Human neutrophil extracellular trap proteins after PAR2 agonist AC 264613 versus untreated

Blood neutrophils from healthy donors were stimulated for three hours with AC 264613, a small-molecule agonist of protease-activated receptor 2 (PAR2), or left untreated. PAR2 is normally switched on when proteases such as coagulation factor Xa or trypsin cleave its N-terminus, and here it is studied as a trigger of neutrophil extracellular traps (NETs). NETs are webs of chromatin carrying neutrophil proteins. After stimulation, extracellular material was released with micrococcal nuclease and the supernatant proteins were compared. Each donor's cells were split between the two conditions.

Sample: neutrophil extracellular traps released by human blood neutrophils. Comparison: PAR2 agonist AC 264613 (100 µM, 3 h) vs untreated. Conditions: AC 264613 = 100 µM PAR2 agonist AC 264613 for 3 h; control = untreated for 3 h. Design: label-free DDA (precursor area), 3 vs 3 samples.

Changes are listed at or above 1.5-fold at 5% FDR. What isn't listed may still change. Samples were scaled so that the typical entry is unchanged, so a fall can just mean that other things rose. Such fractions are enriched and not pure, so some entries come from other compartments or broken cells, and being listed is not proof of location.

Of 609 proteins tested, 27 were higher and 45 lower in “AC 264613” than in “control”.

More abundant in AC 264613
gene	accession	name	fold change	replicates agreeing
LSM2	Q9Y333	U6 snRNA-associated Sm-like protein LSm2	9.1-fold	2/2
CBR1	P16152	Carbonyl reductase [NADPH] 1	8.5-fold	3/3
LTA4H	P09960	Leukotriene A-4 hydrolase	7.3-fold	3/3
H2AC25	Q7L7L0	Histone H2A type 3	6.6-fold	3/3
ALDOC	P09972	Fructose-bisphosphate aldolase C	6.1-fold	3/3
H3-7	Q5TEC6	Histone H3-7	5.5-fold	3/3
PADI2	Q9Y2J8	Protein-arginine deiminase type-2	5.3-fold	3/3
ARPC2	O15144	Actin-related protein 2/3 complex subunit 2	5.2-fold	3/3
HSPA1B	P0DMV9	Heat shock 70 kDa protein 1B	4.8-fold	3/3
TXNDC17	Q9BRA2	Thioredoxin domain-containing protein 17	4.7-fold	3/3
ARPC3	O15145	Actin-related protein 2/3 complex subunit 3	4.6-fold	3/3
HSPA8	P11142	Heat shock cognate 71 kDa protein	4.3-fold	3/3
H4C1	P62805	Histone H4	4.1-fold	3/3
H2AC20	Q16777	Histone H2A type 2-C	4.1-fold	3/3
CLTC	Q00610	Clathrin heavy chain 1	4-fold	3/3
SNRPE	P62304	Small nuclear ribonucleoprotein E	3.5-fold	3/3
ARPC5	O15511	Actin-related protein 2/3 complex subunit 5	3.5-fold	3/3
IQGAP1	P46940	Ras GTPase-activating-like protein IQGAP1	3.3-fold	3/3
CNN2	Q99439	Calponin-2	3-fold	3/3
PGD	P52209	6-phosphogluconate dehydrogenase, decarboxylating	2.8-fold	3/3
VIM	P08670	Vimentin	2.8-fold	3/3
CORO1C	Q9ULV4	Coronin-1C	2.7-fold	3/3
MYL6	P60660	Myosin light polypeptide 6	2.6-fold	3/3
ARPC4	P59998	Actin-related protein 2/3 complex subunit 4	2.5-fold	3/3
ALDOA	P04075	Fructose-bisphosphate aldolase A	2.5-fold	3/3
ARPC1B	O15143	Actin-related protein 2/3 complex subunit 1B	2.4-fold	3/3
NAMPT	P43490	Nicotinamide phosphoribosyltransferase	2.2-fold	3/3

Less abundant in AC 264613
gene name	accession	protein	fold change	replicates agreeing
ACAP2	Q15057	Arf-GAP with coiled-coil, ANK repeat and PH domain-containing protein 2	66-fold	2/2
HMGN4	O00479	High mobility group nucleosome-binding domain-containing protein 4	8.3-fold	2/2
THRAP3	Q9Y2W1	Thyroid hormone receptor-associated protein 3	8.2-fold	3/3
DEFA3	P59666	Neutrophil defensin 3	7.7-fold	2/2
CR1	P17927	Complement receptor type 1	6.8-fold	3/3
CTBS	Q01459	Di-N-acetylchitobiase	6.4-fold	3/3
ANPEP	P15144	Aminopeptidase N	6.4-fold	3/3
CD300A	Q9UGN4	CMRF35-like molecule 8	6.2-fold	3/3
PLAUR	Q03405	Urokinase plasminogen activator surface receptor	6.2-fold	3/3
PTPRJ	Q12913	Receptor-type tyrosine-protein phosphatase eta	6-fold	3/3
CTSZ	Q9UBR2	Cathepsin Z	6-fold	3/3
CAMP	P49913	Cathelicidin antimicrobial peptide	5.8-fold	3/3
TIMP2	P16035	Metalloproteinase inhibitor 2	5.4-fold	3/3
TNFRSF10C	O14798	Tumor necrosis factor receptor superfamily member 10C	5-fold	3/3
PSAP	P07602	Prosaposin	4.7-fold	3/3
CFP	P27918	Properdin	4.7-fold	3/3
SIGLEC9	Q9Y336	Sialic acid-binding Ig-like lectin 9	4.3-fold	3/3
UBA52	P62987	Ubiquitin-ribosomal protein eL40 fusion protein	4.3-fold	3/3
HSP90B1	P14625	Endoplasmin	4.2-fold	3/3
RAB2A	P61019	Ras-related protein Rab-2A	4.2-fold	3/3
STOM	P27105	Stomatin	4.1-fold	3/3
CXCL2	P19875	C-X-C motif chemokine 2	4.1-fold	3/3
ICAM3	P32942	Intercellular adhesion molecule 3	4.1-fold	3/3
DEFA1	P59665	Neutrophil defensin 1	4-fold	3/3
GRN	P28799	Progranulin	4-fold	3/3
CRISP3	P54108	Cysteine-rich secretory protein 3	3.8-fold	3/3
CD44	P16070	CD44 antigen	3.6-fold	3/3
BST1	Q10588	ADP-ribosyl cyclase/cyclic ADP-ribose hydrolase 2	3.5-fold	3/3
SELL	P14151	L-selectin	3.4-fold	3/3
PTPRC	P08575	Receptor-type tyrosine-protein phosphatase C	3.3-fold	3/3
RETN	Q9HD89	Resistin	3.2-fold	3/3
CTSS	P25774	Cathepsin S	3.2-fold	3/3
CHIT1	Q13231	Chitotriosidase-1	3.2-fold	3/3
PGLYRP1	O75594	Peptidoglycan recognition protein 1	2.9-fold	3/3
THBS1	P07996	Thrombospondin-1	2.9-fold	3/3
LYZ	P61626	Lysozyme C	2.8-fold	3/3
B2M	P61769	Beta-2-microglobulin	2.7-fold	3/3
MMP9	P14780	Matrix metalloproteinase-9	2.6-fold	3/3
CA1	P00915	Carbonic anhydrase 1	2.6-fold	3/3
CHI3L1	P36222	Chitinase-3-like protein 1	2.5-fold	3/3
PSMB8	P28062	Proteasome subunit beta type-8	2.4-fold	3/3
LCN2	P80188	Neutrophil gelatinase-associated lipocalin	2.3-fold	3/3
RNASE3	P12724	Eosinophil cationic protein	2.3-fold	3/3
RNASE2	P10153	Non-secretory ribonuclease	2.2-fold	3/3
MMP8	P22894	Neutrophil collagenase	2.2-fold	3/3

Core histones (H2A, H3, H4) and the peptidylarginine deiminase PADI2, a relative of the histone-citrullinating PADI4 that can also citrullinate histones, are higher after PAR2 activation. So are all five Arp2/3 subunits shown and several cytosolic enzymes, consistent with chromatin and cytoplasm being released. Granule and secreted proteins such as defensins, cathelicidin, CRISP3, MMP9 and properdin, and surface receptors such as CR1, PLAUR and SIGLEC9, are lower. Because equal amounts of protein were analysed, an influx of chromatin and cytosol lowers the relative share of granule proteins.